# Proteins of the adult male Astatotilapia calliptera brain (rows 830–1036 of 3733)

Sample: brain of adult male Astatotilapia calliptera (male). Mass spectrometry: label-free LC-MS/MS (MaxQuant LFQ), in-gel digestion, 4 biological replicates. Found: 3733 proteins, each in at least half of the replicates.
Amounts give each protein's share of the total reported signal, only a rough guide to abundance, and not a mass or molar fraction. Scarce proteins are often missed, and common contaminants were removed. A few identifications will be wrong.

830. acadvl, acyl-CoA dehydrogenase very l — 170 ppm
831. cdk5, cyclin dependent kinase 5 — 170 ppm
832. hapln2, hyaluronan and proteoglycan — 170 ppm
833. ENSACLP00000023507.1, cytochrome c oxidase subunit 7B, mitochondrial-l — 170 ppm
834. hmgb2a, high mobility group protein B2- — 170 ppm
835. hgs, hepatocyte growth factor-regulat — 170 ppm
836. ENSACLP00000028362.1, cytochrome c oxidase subunit 5Ab — 170 ppm
837. syt12, synaptotagmin 12 — 170 ppm
838. eif3bb, eukaryotic translation initiat — 170 ppm
839. ENSACLP00000023510.1 — 170 ppm
840. hepacama, hepatic and glial cell adhe — 170 ppm
841. xpnpep1, X-prolyl aminopeptidase 1 — 170 ppm
842. oxct1a, 3-oxoacid CoA-transferase 1 — 170 ppm
843. cox7a2l, cytochrome c oxidase subunit 7A — 170 ppm
844. UPF2, UPF2 regulator of nonsense medi — 170 ppm, found in 3 of 4
845. calr, calreticulin — 170 ppm
846. ykt6, YKT6 v-SNARE homolog — 170 ppm
847. ola1, obg-like ATPase 1 — 170 ppm
848. rps10, ribosomal protein S10 — 170 ppm
849. pafah1b1a, platelet activating facto — 170 ppm
850. arpc4l, actin-related protein 2/3 com — 170 ppm
851. HNRNPUL1, heterogeneous nuclear ribonu — 170 ppm
852. uchl5, ubiquitin C-terminal hydrolase — 170 ppm
853. cox5b2, cytochrome c oxidase subunit 5B — 170 ppm
854. srm, spermidine synthase — 160 ppm
855. glod4, glyoxalase domain containing — 160 ppm
856. atl1, atlastin GTPase 1 — 160 ppm
857. map2k1, mitogen-activated protein kin — 160 ppm
858. sirt2, sirtuin 2 — 160 ppm
859. MYG1, chromosome 5 C12orf10 homolog — 160 ppm
860. alad, aminolevulinate dehydratase — 160 ppm
861. cops4, COP9 signalosome subunit 4 — 160 ppm
862. fth1b, ferritin, heavy subunit-like — 160 ppm
863. slc25a46, solute carrier family 25 mem — 160 ppm
864. atp5mf, ATP synthase membrane subunit — 160 ppm
865. bpnt1, 3(2), 5-bisphosphate nucle — 160 ppm
866. rars1, arginyl-tRNA synthetase 1 — 160 ppm
867. dnajc6, DnaJ (Hsp40) homolog, subfami — 160 ppm
868. gbe1a, 1,4-alpha-glucan branching enzy — 160 ppm
869. ENSACLP00000002780.1, glutaminase kidney isoform, mitochondrial-like — 160 ppm
870. ENSACLP00000010167.1, peptidyl-prolyl cis-trans isomerase FKBP1A-like — 160 ppm
871. cpne7, copine VII — 160 ppm
872. hsd17b12b, very-long-chain 3-oxoacyl-Co — 160 ppm
873. crp1, pentraxin fusion protein-like — 160 ppm
874. kif5ba, kinesin-1 heavy chain — 160 ppm
875. mylz3, myosin light chain 1 — 160 ppm
876. gabrb2a, gamma-aminobutyric acid recep — 160 ppm
877. ndufa11, NADH:ubiquinone oxidoreduct — 160 ppm
878. PFKP, phosphofructokinase, platelet b — 160 ppm
879. vars1, valyl-tRNA synthetase 1 — 160 ppm
880. psmb7, proteasome subunit beta type-7-l — 160 ppm
881. DYNC1I2, dynein, cytoplasmic 1, inte — 160 ppm
882. gsr, glutathione-disulfide reductase — 160 ppm
883. ENSACLP00000022450.1, parvalbumin beta — 160 ppm
884. tspan7b, tetraspanin 7 — 160 ppm
885. camkva, caM kinase-like vesicle-associ — 160 ppm
886. rab1ab, ras-related protein ORAB-1-l — 160 ppm
887. LSAMP, limbic system associated membr — 160 ppm
888. ptprn2, protein tyrosine phosphatase — 160 ppm
889. camkvb, CaM kinase-like vesicle-associ — 160 ppm
890. psmd11a, 26S proteasome non-ATPase re — 160 ppm
891. capn2b, calpain-2 catalytic subunit-like — 160 ppm
892. camk2b2, calcium/calmodulin-dependen — 160 ppm
893. flot1b, flotillin-1-like — 160 ppm
894. acadsb, acyl-CoA dehydrogenase short/ — 160 ppm
895. ppp5c, protein phosphatase 5 catalytic — 160 ppm
896. rps18, ribosomal protein S18 — 160 ppm
897. slc32a1, solute carrier family 32 member — 160 ppm
898. ENSACLP00000038212.1, solute carrier family 8 member A1 — 160 ppm
899. copg2, coatomer protein complex, sub — 150 ppm
900. cadm2a, cell adhesion molecule 2-lik — 150 ppm
901. coro1ca, coronin 1C — 150 ppm
902. ap3m2, adaptor related protein complex — 150 ppm
903. napab, alpha-soluble NSF attachment pr — 150 ppm
904. bckdhb, branched chain keto acid dehy — 150 ppm
905. psmd8, proteasome 26S subunit, non-ATPa — 150 ppm
906. RIDA, reactive intermediate imine dea — 150 ppm
907. rps19, 40S ribosomal protein S19 — 150 ppm
908. PURA, purine-rich element binding pr — 150 ppm
909. ruvbl2, RuvB like AAA ATPase 2 — 150 ppm
910. ENSACLP00000022299.1, diacylglycerol kinase iota — 150 ppm
911. syt7a, synaptotagmin VIIa — 150 ppm
912. ndufs5, NADH:ubiquinone oxidoreductase — 150 ppm
913. ENSACLP00000030805.1 — 150 ppm
914. blmh, bleomycin hydrolase — 150 ppm
915. ENSACLP00000004507.1, calpain small subunit 1-like — 150 ppm
916. ndufb8, NADH:ubiquinone oxidoreductase — 150 ppm
917. vsnl1a, visinin-like protein 1 — 150 ppm
918. pgm2, phosphoglucomutase 2 — 150 ppm
919. cadm4, cell adhesion molecule 4 — 150 ppm
920. zgc:109889, wiskott-Aldrich syndrome p — 150 ppm
921. cad, CAD protein-like — 150 ppm
922. ENSACLP00000003300.1 — 150 ppm
923. akr1a1b, aldo-keto reductase family — 150 ppm
924. ENSACLP00000004589.1, synuclein gamma — 150 ppm
925. tln2b, talin 2b — 150 ppm
926. EML4, EMAP like 4 — 150 ppm
927. synm, synemin — 150 ppm
928. enpp6, ectonucleotide pyrophosphatase/p — 150 ppm
929. ank1b, ankyrin-1-like — 150 ppm
930. pfdn1, prefoldin subunit 1 — 150 ppm
931. ENSACLP00000014459.1, cytochrome P450 2J2-like — 150 ppm
932. blvrb, biliverdin reductase B — 150 ppm
933. gng3, guanine nucleotide binding pro — 150 ppm
934. scp2b, non-specific lipid-transfer pr — 150 ppm
935. si:dkey-19e4.5, probable peptidyl-tRN — 150 ppm
936. ENSACLP00000004967.1, ras-related protein Rab-1A — 150 ppm
937. gsto2, glutathione S-transferase omeg — 150 ppm
938. tnc, tenascin-like — 150 ppm
939. vclb, vinculin — 150 ppm
940. psmd14, proteasome 26S subunit, non-A — 140 ppm
941. sacm1la, phosphatidylinositide phosp — 140 ppm
942. swap70b, switch-associated protein 70 — 140 ppm
943. snd1, staphylococcal nuclease and tu — 140 ppm
944. nipsnap3a, protein NipSnap homolog 3A-li — 140 ppm
945. tmod2, tropomodulin-3-like — 140 ppm
946. cntn2, contactin 2 — 140 ppm
947. ndufb5, NADH:ubiquinone oxidoreductase su — 140 ppm
948. tcp11l1, t-complex 11 like 1 — 140 ppm
949. atp2a3, ATPase sarcoplasmic/endoplasmic — 140 ppm
950. cldn19, claudin 19 — 140 ppm
951. hnrnpd, heterogeneous nuclear ribonuc — 140 ppm
952. actr10, actin related protein 10 — 140 ppm
953. fam49al, protein FAM49A-like — 140 ppm
954. appl2, adaptor protein, phosphotyrosi — 140 ppm
955. stxbp5b, syntaxin-binding protein 5- — 140 ppm
956. ENSACLP00000033508.1, serine/threonine-protein phosphatase 2B catalytic — 140 ppm
957. FABP2, fatty acid-binding protein, int — 140 ppm
958. rpn2, ribophorin II — 140 ppm
959. isoc2, isochorismatase domain contain — 140 ppm
960. lgi1a, leucine-rich glioma-inactivat — 140 ppm
961. hnrnpm, heterogeneous nuclear ribonucleop — 140 ppm
962. gcat, glycine C-acetyltransferase — 140 ppm
963. ephx2, epoxide hydrolase 2 — 140 ppm, found in 3 of 4
964. ENSACLP00000020292.1 — 140 ppm
965. ddost, dolichyl-diphosphooligosaccha — 140 ppm
966. ugp2b, UDP-glucose pyrophosphorylase — 140 ppm
967. acot7, acyl-CoA thioesterase 7 — 140 ppm
968. DPP10, dipeptidyl peptidase like 10 — 140 ppm
969. GABARAPL2, gamma-aminobutyric acid rec — 140 ppm
970. mpp2b, MAGUK p55 subfamily member 2-li — 140 ppm
971. nudc, nuclear distribution C, dynein — 140 ppm
972. hrasb, HRas proto-oncogene, GTPase — 140 ppm
973. hexdc, hexosaminidase D — 140 ppm
974. me1, malic enzyme 1 — 140 ppm
975. RAC1, ras-related C3 botulinum toxin — 140 ppm
976. fn1b, fibronectin-like — 140 ppm
977. fsd1, fibronectin type III and SPRY do — 140 ppm
978. ndufa2, NADH:ubiquinone oxidoreductas — 140 ppm
979. mcts1, MCTS1 re-initiation and releas — 140 ppm
980. rps2, ribosomal protein S2 — 140 ppm
981. anxa6, annexin A6 — 140 ppm
982. ENSACLP00000005455.1, high mobility group protein B2-like — 140 ppm
983. inpp4aa, inositol polyphosphate-4-pho — 140 ppm
984. esyt1a, extended synaptotagmin-like p — 140 ppm
985. RYR2, ryanodine receptor 2 — 140 ppm
986. ENSACLP00000040715.1, ubiquitin-conjugating enzyme E2 N — 140 ppm
987. nptnb, neuroplastin-like — 140 ppm
988. eef1b2, eukaryotic translation elong — 140 ppm
989. atg7, autophagy related 7 — 140 ppm
990. rab3aa, ras-related protein Rab-3A-l — 140 ppm
991. letm1, leucine zipper and EF-hand conta — 140 ppm
992. dctn3, dynactin subunit 3 — 140 ppm
993. PRKAR2B, protein kinase cAMP-dependent — 130 ppm
994. hnrnpaba, heterogeneous nuclear ribon — 130 ppm
995. gdap1l1, ganglioside induced differenti — 130 ppm
996. pter, phosphotriesterase related — 130 ppm
997. ncanb, neurocan — 130 ppm
998. ptgdsb.1, lipocalin-like — 130 ppm
999. hnrnpub, heterogeneous nuclear ribon — 130 ppm
1000. tars1, threonyl-tRNA synthetase 1 — 130 ppm
1001. uqcrq, cytochrome b-c1 complex subuni — 130 ppm
1002. IMPA1, inositol monophosphatase 1-lik — 130 ppm
1003. khdrbs1a, KH domain-containing, RNA- — 130 ppm
1004. capn1a, calpain-1 catalytic subunit-lik — 130 ppm
1005. ENSACLP00000033222.1 — 130 ppm
1006. C11orf54, chromosome 10 C11orf54 hom — 130 ppm
1007. MYH10, myosin-10 — 130 ppm
1008. eef1e1, eukaryotic translation elonga — 130 ppm
1009. SNX2, sorting nexin 2 — 130 ppm
1010. tagln, transgelin — 130 ppm
1011. fga, fibrinogen alpha chain — 130 ppm
1012. rabggta, Rab geranylgeranyltransferase — 130 ppm
1013. aldh1a2, aldehyde dehydrogenase 1 fami — 130 ppm
1014. map2k2a, dual specificity mitogen-act — 130 ppm
1015. sdhc, succinate dehydrogenase complex s — 130 ppm
1016. sept2, septin-2 — 130 ppm
1017. COX7A2, cytochrome c oxidase subunit — 130 ppm
1018. hnrpkl, heterogeneous nuclear ribonuc — 130 ppm
1019. copb2, coatomer subunit beta — 130 ppm
1020. stxbp5l, syntaxin binding protein 5 — 130 ppm
1021. ech1, delta(3,5)-Delta(2,4)-dienoyl-Co — 130 ppm
1022. IMPDH1, inosine-5-monophosphate dehy — 130 ppm
1023. prmt1, protein arginine methyltransfe — 130 ppm
1024. ampd2b, AMP deaminase 2-like — 130 ppm
1025. capza1a, F-actin-capping protein subunit — 130 ppm
1026. htt, huntingtin — 130 ppm
1027. csrp1b, cysteine and glycine-rich prote — 130 ppm
1028. sult6b1, sulfotransferase family 6B — 130 ppm
1029. NPTX1, neuronal pentraxin-1-like — 130 ppm
1030. rpl9, ribosomal protein L9 — 130 ppm
1031. si:ch211-10a23.2, galectin-related p — 130 ppm
1032. ndufs6, NADH:ubiquinone oxidoreductas — 130 ppm
1033. clip2, CAP-Gly domain containing lin — 130 ppm
1034. coro1b, coronin-1B-like — 130 ppm
1035. ca8, carbonic anhydrase VIII — 130 ppm
1036. palm1b, paralemmin-1-like — 130 ppm